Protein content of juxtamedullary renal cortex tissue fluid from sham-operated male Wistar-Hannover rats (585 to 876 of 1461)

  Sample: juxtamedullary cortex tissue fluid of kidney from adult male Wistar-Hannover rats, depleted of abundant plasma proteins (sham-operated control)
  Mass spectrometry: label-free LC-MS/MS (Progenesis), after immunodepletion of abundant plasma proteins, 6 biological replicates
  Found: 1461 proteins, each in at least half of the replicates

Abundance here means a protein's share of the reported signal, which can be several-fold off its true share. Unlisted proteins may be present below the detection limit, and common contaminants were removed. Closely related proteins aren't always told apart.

gene,protein name,amount (ppm)
Hint2,"Histidine triad nucleotide binding protein 2 (Predicted), isoform CRA_a (Protein Hint2)",150
Sfpq,Protein Sfpq,150
G6pdx,Glucose-6-phosphate 1-dehydrogenase,150
Mvp,Major vault protein,150
Gmfb,Glia maturation factor beta,150
Pccb,"Propionyl-CoA carboxylase beta chain, mitochondrial",150
Minpp1,Multiple inositol polyphosphate phosphatase 1 (RCG47320),150
Mapre1,Microtubule-associated protein RP/EB family member 1,140
Nme1,Nucleoside diphosphate kinase A,140
Eif4b,Eukaryotic translation initiation factor 4B (Protein Eif4b),140
Entpd5,Ectonucleoside triphosphate diphosphohydrolase 5,140
Acsm3,"Acyl-coenzyme A synthetase ACSM3, mitochondrial",140
Mug1,Murinoglobulin-1,140
Grpel1,"GrpE protein homolog 1, mitochondrial",140
Ssb,Lupus La protein homolog,140
Acot1,Acyl-coenzyme A thioesterase 1,140
Tuba1a/Tuba1c/Tuba1b,Tubulin alpha-1A chain,140
Pitpna,Phosphatidylinositol transfer protein alpha isoform,140
Coro1a,Coronin-1A,140
Aimp1,"Protein Aimp1 (Small inducible cytokine subfamily E, member 1)",140
Prep,Prolyl endopeptidase,140
Anp32e,Acidic leucine-rich nuclear phosphoprotein 32 family member E,140
Pitrm1,Pitrilysin metallepetidase 1 (Predicted) (Protein Pitrm1),140
Psmb4,Proteasome subunit beta type-4,140
Ddah2,Putative hydrolase DDAH2,130
Tubb4b,Tubulin beta-4B chain,130
Akr1c1,"Aldo-keto reductase family 1, member C1",130
Rack1,Small ribosomal subunit protein RACK1,130
Vat1,Synaptic vesicle membrane protein VAT-1 homolog,130
Akr1c13,Protein Akr1c12,130
Otub1,Ubiquitin thioesterase OTUB1,130
Tpk1,"Protein Tpk1 (RCG28258, isoform CRA_a) (Tpk1 protein)",130
Lta4h,Leukotriene A-4 hydrolase,130
Atp6v1e1,"ATPase, H+ transporting, V1 subunit E isoform 1, isoform CRA_a (V-type proton ATPase subunit E 1)",130
Hspa1a,Heat shock 70 kDa protein 1A/1B (Heat shock 70 kDa protein 1/2) (HSP70-1/HSP70-2) (HSP70.1/HSP70.2),130
Nsfl1c,NSFL1 cofactor p47,130
Agt,Angiotensinogen,130
Ldhd,Ac2-202 (Protein Ldhd),130
Ppa1,Protein Ppa1,130
LOC100911431,Protein LOC100911431,130
Obp3,Alpha-2u globulin (Protein LOC259244) (RCG31988),130
Amt,Aminomethyltransferase (EC 2.1.2.10),120
Glrx3,Glutaredoxin-3,120
Rbmxl1/Rbmxrtl/Rbmx,"RNA binding motif protein, X-linked-like-1",120
Rtcb,RNA-splicing ligase RtcB homolog,120
Mthfd1,"C-1-tetrahydrofolate synthase, cytoplasmic",120
Ewsr1,"Ewsr1 protein (Protein Ewsr1) (RCG36110, isoform CRA_a)",120
Eif4a2,Eukaryotic initiation factor 4A-II,120
Pecr,Peroxisomal trans-2-enoyl-CoA reductase,120
Pmm2,Phosphomannomutase 2 (Phosphomannomutase 2 (Predicted)) (Protein Pmm2),120
Krt19,"Keratin, type I cytoskeletal 19",120
Lgals1,Galectin-1,120
Hnrnpa3,Heterogeneous nuclear ribonucleoprotein A3,120
Pura,Transcriptional activator protein Pur-alpha,120
Ppid,Peptidyl-prolyl cis-trans isomerase D,120
Acaa1b/Acaa1a,"3-ketoacyl-CoA thiolase B, peroxisomal",120
LOC681996,"LOC681996 protein (Protein LOC681996) (RCG20659, isoform CRA_b)",120
Fkbp3,Peptidyl-prolyl cis-trans isomerase,120
Mut,Protein Mut (RCG43751),120
Crp,C-reactive protein,120
Mpi,Mannose-6-phosphate isomerase,120
U2af2,Protein U2af2,120
LOC100363915,S-adenosylmethionine synthase (EC 2.5.1.6),120
Itih3,Inter-alpha-trypsin inhibitor heavy chain H3,120
Tgm2,Protein-glutamine gamma-glutamyltransferase 2,120
Hnrnpm,Heterogeneous nuclear ribonucleoprotein M,120
Thop1,Thimet oligopeptidase,120
Stard10,"Protein Stard10 (START domain containing 10, isoform CRA_b) (StAR-related lipid transfer (START) domain containing 10)",110
Elavl1,ELAV-like protein 1,110
Hnrnpc,Heterogeneous nuclear ribonucleoprotein C,110
Cbr1,Carbonyl reductase [NADPH] 1,110
Atp6v1g1,"ATPase, H transporting, lysosomal V1 subunit G1 (Protein Atp6v1g1) (RCG55259, isoform CRA_c)",110
Fggy,Protein Fggy,110
Mlycd,"Malonyl-CoA decarboxylase, mitochondrial",110
Rac1,Ras-related C3 botulinum toxin substrate 1,110
Ca5b,"Carbonic anhydrase 5B, mitochondrial",110
Prkar2a,cAMP-dependent protein kinase type II-alpha regulatory subunit,110
Arpc1b,Actin-related protein 2/3 complex subunit 1B,110
Acad10,Protein Acad10,110
Ahcyl2,Adenosylhomocysteinase (EC 3.3.1.1),110
Acaa2,"3-ketoacyl-CoA thiolase, mitochondrial",110
D3ZCH6,Ribonuclease T2,110
Timm8a,Mitochondrial import inner membrane translocase subunit Tim8 A,110
Cmpk1,UMP-CMP kinase,110
Fabp4,"Fatty acid-binding protein, adipocyte",100
Macroh2a1,Core histone macro-H2A.1,100
Vps35,"Protein Vps35 (Vacuolar protein sorting 35 (Mapped), isoform CRA_b)",100
Fermt2,"Fermitin family homolog 2 (Drosophila) (Protein Fermt2) (RCG61183, isoform CRA_b)",100
Sdha,"Succinate dehydrogenase [ubiquinone] flavoprotein subunit, mitochondrial",100
S100a11,Protein S100-A11,100
Gldc,"Glycine decarboxylase (Predicted), isoform CRA_a (Protein Gldc)",100
Uso1,General vesicular transport factor p115,100
Csrp1,Cysteine and glycine-rich protein 1,100
Col18a1,"Procollagen, type XVIII, alpha 1, isoform CRA_a (Protein Col18a1)",100
Rpl22,Large ribosomal subunit protein eL22,100
Cyb5r3,NADH-cytochrome b5 reductase 3,100
Tmsb4x,Thymosin beta-4,100
Trap1,"Heat shock protein 75 kDa, mitochondrial",100
Acadsb,"Short/branched chain specific acyl-CoA dehydrogenase, mitochondrial",99
Gstt1,Glutathione S-transferase theta-1,99
Nmral1,NmrA-like family domain-containing protein 1,98
Ubb/Rps27a/Uba52/…,Polyubiquitin-B,98
Coasy,Coenzyme A synthase (Protein Coasy),98
Hdlbp,Vigilin,97
Rars1,"Arginine--tRNA ligase, cytoplasmic",97
Sgta,Small glutamine-rich tetratricopeptide repeat-containing protein alpha,96
Q5PQK2,Fus RNA binding protein,96
Eea1,Protein Eea1,96
Nme3,Nucleoside diphosphate kinase (EC 2.7.4.6),96
Eif2s1,Eukaryotic translation initiation factor 2 subunit 1,96
Rab1b,Ras-related protein Rab-1B,95
Ctnnb1,Catenin beta-1,95
Ppt1,Palmitoyl-protein thioesterase 1,94
Psmd7,"Proteasome (Prosome, macropain) 26S subunit, non-ATPase, 7 (Predicted) (Protein Psmd7)",94
Manba,Beta-mannosidase,93
Cct3,T-complex protein 1 subunit gamma,92
Paics,Bifunctional phosphoribosylaminoimidazole carboxylase/phosphoribosylaminoimidazole succinocarboxamide synthetase,92
Frrs1,Protein Frrs1,92
Cyb5a,Cytochrome b5,92
Mep1b,Meprin A subunit beta,91
Copb2,Coatomer subunit beta',91
Cand1,Cullin-associated NEDD8-dissociated protein 1,91
Nagk,N-acetyl-D-glucosamine kinase,91
Elob,Elongin-B,91
Thoc4,"Protein Thoc4 (RCG32827, isoform CRA_a)",90
Agrn,Agrin,90
Prkar1a,cAMP-dependent protein kinase type I-alpha regulatory subunit,90
Cuta,Protein CutA,90
Glyctk,Glycerate kinase,89
Itih4,Protein Itih4,89
Q642A4,UPF0598 protein C8orf82 homolog,88
Tnfaip8,"Protein Tnfaip8 (Tumor necrosis factor, alpha-induced protein 8 (Predicted), isoform CRA_b)",87
Idh3g,"Isocitrate dehydrogenase [NAD] subunit gamma 1, mitochondrial",87
Ostf1,Osteoclast-stimulating factor 1,86
Nampt,Nicotinamide phosphoribosyltransferase,86
Prpf19,Pre-mRNA-processing factor 19,86
Zadh2,Protein Zadh2,85
Pcca,"Propionyl-CoA carboxylase alpha chain, mitochondrial",85
Rab11a,Ras-related protein Rab-11A,84
C9,Complement component C9,84
Hdhd3,Haloacid dehalogenase-like hydrolase domain containing 3 (Protein Hdhd3) (RCG55172),83
Timm13,Mitochondrial import inner membrane translocase subunit Tim13,83
Ddx17,RNA helicase,83
Lztfl1,Leucine zipper transcription factor-like protein 1,83
Coro7,Coronin-7,83
Septin2,Septin-2,82
Eif3a,Eukaryotic translation initiation factor 3 subunit A,82
Mme,Neprilysin,82
Skp1,S-phase kinase-associated protein 1,82
Kpnb1,Importin subunit beta-1,82
Gla,Protein Gla,81
Rad23b,UV excision repair protein RAD23 homolog B,81
Adhfe1,"Hydroxyacid-oxoacid transhydrogenase, mitochondrial",81
Glod4,Glyoxalase domain-containing protein 4,80
Ckmt1b,"Creatine kinase, mitochondrial 1, ubiquitous (Protein Ckmt1b)",80
Parva,Alpha-parvin,80
Psmb6,Proteasome subunit beta type-6,80
Tsn,Protein Tsn,80
Isoc2,Isochorismatase domain-containing protein 2,79
Eif3m,Eukaryotic translation initiation factor 3 subunit M (eIF3m),79
Usp14,Ubiquitin carboxyl-terminal hydrolase (EC 3.4.19.12),79
Cdc37,Hsp90 co-chaperone Cdc37,79
Api5,"Api5 protein (Protein Api5) (RCG26895, isoform CRA_b)",78
Hspa2,Heat shock-related 70 kDa protein 2,78
Cops4,COP9 signalosome complex subunit 4,78
Sh3bgrl3,SH3 domain-binding glutamic acid-rich-like protein 3,78
Alb,Albumin,78
Snrpd1,Protein Snrpd1 (Small nuclear ribonucleoprotein D1) (Small nuclear ribonucleoprotein D1 (Predicted)),77
Eif4h,Eukaryotic translation initiation factor 4H,76
Apoe,Apolipoprotein E,76
Rhoa,Transforming protein RhoA,76
Afm,Afamin,75
Strap,Serine-threonine kinase receptor-associated protein,75
Acp2,Lysosomal acid phosphatase,74
Eif3d,Eukaryotic translation initiation factor 3 subunit D,74
Coro1b,Coronin-1B,74
Plg,Plasminogen,74
Fetub,Fetuin-B,73
Coro1c,Coronin,73
Ybx1/Ybx3,Y-box-binding protein 1,73
Mapk1,Mitogen-activated protein kinase 1,73
Kng1l1,T-kininogen 2,73
Renbp,N-acylglucosamine 2-epimerase,73
Krt7,"Keratin complex 2, basic, gene 7, isoform CRA_a (Keratin, type II cytoskeletal 7)",72
Eif6,Eukaryotic translation initiation factor 6,72
Sub1,Activated RNA polymerase II transcriptional coactivator p15,72
Zbtb8os,Protein Zbtb8os-ps1,72
Mat2b,Methionine adenosyltransferase 2 subunit beta,71
Acyp1,Acylphosphatase (EC 3.6.1.7),70
Cacybp,Calcyclin-binding protein,70
Eps8l2,"EPS8-like 2 (Predicted), isoform CRA_d (Protein Eps8l2)",70
B2m,Beta-2-microglobulin,69
Txnrd2,"Thioredoxin reductase 2, mitochondrial",69
Dctn2,Dynactin subunit 2,69
Atp6v1h,Protein Atp6v1h,69
Pgls,6-phosphogluconolactonase,69
Psmb7,Proteasome subunit beta type-7,68
Lgalsl,"Hspc159 protein (Protein Lgalsl) (RCG23337, isoform CRA_a)",68
Akr1e2,"1,5-anhydro-D-fructose reductase",68
Nudc,Nuclear migration protein nudC,68
Me2,Malic enzyme,68
Arpc3,"Actin related protein 2/3 complex, subunit 3 (Actin related protein 2/3 complex, subunit 3 (Predicted), isoform CRA_b) (Protein Arpc3)",68
Ppcs,"Protein Ppcs (RCG50172, isoform CRA_b)",67
Atp5f1d,"ATP synthase F(1) complex subunit delta, mitochondrial",67
Cd74,H-2 class II histocompatibility antigen gamma chain,67
Azgp1,Zinc-alpha-2-glycoprotein,67
Napsa,"Napsin (Napsin A aspartic peptidase) (Napsin A aspartic peptidase, isoform CRA_a) (Protein Napsa)",66
Pdxk,Pyridoxal kinase,66
Epb41l3,Erythrocyte protein band 4.1-like 3 (Protein Epb41l3),66
Eloc,Elongin-C,66
Cdc42,Cell division control protein 42 homolog,66
Isca2,"Protein RGD1563216 (RCG20978, isoform CRA_e)",65
Urod,Uroporphyrinogen decarboxylase (EC 4.1.1.37),65
Cbx3,"Chromobox homolog 3 (HP1 gamma homolog, Drosophila) (Chromobox homolog 3 (HP1 gamma homolog, Drosophila), isoform CRA_a) (Protein Cbx3)",65
Erp44,BWK4 (Protein Erp44) (RCG60340),65
Kyat3,Kynurenine--oxoglutarate transaminase 3,64
Rps3,Small ribosomal subunit protein uS3,64
RGD1311345,Protein RGD1311345 (Similar to CG9752-PA),64
Gphn,Gephyrin,64
Sar1a,"Protein Sar1a (SAR1 gene homolog A (S. cerevisiae), isoform CRA_b) (SAR1 homolog A (S. cerevisiae))",63
Pfas,Protein LOC100912917,63
Acat2,"Acetyl-CoA acetyltransferase, cytosolic",63
Col12a1,Collagen alpha-1(XII) chain,62
Shpk,"Carbohydrate kinase-like, isoform CRA_b (Protein Shpk) (Sedoheptulokinase)",62
Eif3h,Eukaryotic translation initiation factor 3 subunit H,62
Bucs1,Protein Bucs1,61
Hnrnph2,Heterogeneous nuclear ribonucleoprotein H2,61
Hsdl2,Hydroxysteroid dehydrogenase-like protein 2,61
P56571,"ES1 protein homolog, mitochondrial",61
Ube2m,"Protein Ube2m (Ubiquitin-conjugating enzyme E2M (UBC12 homolog, yeast) (Predicted), isoform CRA_a)",61
Serpina3l,Serine protease inhibitor A3L,61
Add3,Gamma-adducin,61
Hrg,Histidine-rich glycoprotein,61
Yars1,"Tyrosine--tRNA ligase, cytoplasmic",61
Eif4g2,Protein Eif4g2,60
Mthfs,,60
Akr1b10,Protein Akr1b10,60
LOC687711,"Protein LOC687711 (RCG60635, isoform CRA_b)",60
Hadha,"Trifunctional enzyme subunit alpha, mitochondrial",59
Snx5,Sorting nexin-5,59
Qars1,Glutamine--tRNA ligase,59
Gnai2,Guanine nucleotide-binding protein G(i) subunit alpha-2,59
Ftl1/Ripor2,Ferritin light chain 1,59
Fscn1,Fascin,59
Kars1,Lysine--tRNA ligase,58
Ide,Insulin-degrading enzyme,58
Cnpy2,Canopy 2 homolog (Zebrafish) (Protein Cnpy2) (RCG42492),58
Adh1,Alcohol dehydrogenase 1,58
Tcea1,Transcription elongation factor A protein 1,58
Hbb-b1,Protein Hbb-b1 (Zero beta-1 globin),58
Tsfm,"Elongation factor Ts, mitochondrial",58
Arpc5,Actin-related protein 2/3 complex subunit 5,58
G3bp1,Protein G3bp1,58
Q566E4,Heterogeneous nuclear ribonucleoprotein Q,57
Cct7,"Protein Cct7 (RCG55994, isoform CRA_c)",57
Clu,Clusterin,57
Lin7c,Protein lin-7 homolog C,57
Msrb1,Methionine-R-sulfoxide reductase B1,57
Tbc1d13,Protein Tbc1d13,56
Lamb1,Protein Lamb1,55
Ctss,Cathepsin S,55
Arpc1a,Actin-related protein 2/3 complex subunit 1A,55
Iba57,Protein Iba57 (RCG34648),55
Matr3,Matrin-3,55
Pabpc4,Pabpc4 protein (Protein Pabpc4),55
LOC100360573,40S ribosomal protein S12,54
Clta,Clathrin light chain A,54
RGD1309586,Protein RGD1309586 (RCG20177),54
Lrrc59,Leucine-rich repeat-containing protein 59,54
Bin1,Myc box-dependent-interacting protein 1,54
Acp6,"Acid phosphatase 6, lysophosphatidic (Protein Acp6)",54
P11517,Hemoglobin subunit beta-2,53
Cfi,Complement factor I,53
Cct6a,"Chaperonin containing Tcp1, subunit 6A (Zeta 1) (Chaperonin subunit 6a (Zeta)) (Protein Cct6a)",53
Sri,LOC683667 protein (Protein Sri),53
Psmd1,26S proteasome non-ATPase regulatory subunit 1,52
Tpd52,Protein Tpd52 (Tumor protein D52 (Predicted)),52
Eml4,"Echinoderm microtubule associated protein like 4 (Predicted), isoform CRA_a (Protein Eml4)",52
Naxd,ATP-dependent (S)-NAD(P)H-hydrate dehydratase,52
Tcp1,T-complex protein 1 subunit alpha,51
Nap1l1,Nucleosome assembly protein 1-like 1,51
Tuba4a,Tubulin alpha-4A chain,51
Rab5b,"Protein Rab5b (RAB5B, member RAS oncogene family) (RAB5B, member RAS oncogene family (Predicted), isoform CRA_c)",51
Clpp,ATP-dependent Clp protease proteolytic subunit (EC 3.4.21.92),51
Lyz1,Lysozyme C-1,51
Nherf2,Na(+)/H(+) exchange regulatory cofactor NHE-RF2,51
Capns1,Calpain small subunit 1,50
Snrpf,Protein Snrpf (RCG48672),50
Scrn3,Protein Scrn3 (Secernin 3),50
Sf1,Protein Sf1,50
Pmpcb,Mitochondrial-processing peptidase subunit beta,50
Serpinb6,"Protein Serpinb6 (Serine (Or cysteine) peptidase inhibitor, clade B, member 6a) (Serine (Or cysteine) peptidase inhibitor, clade B, member 6a, isoform CRA_a)",49